# NCU02544 – ABC transporter in Neurospora crassa

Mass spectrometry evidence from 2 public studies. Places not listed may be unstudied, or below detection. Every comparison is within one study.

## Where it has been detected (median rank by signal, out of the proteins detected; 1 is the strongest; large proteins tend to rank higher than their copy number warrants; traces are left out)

* mycelium | rank 1100 of 3600 (1 study)
* conidia | rank 1700 of 3600 (1 study)
* cultured cells | rank 2300 of 3600 (1 study)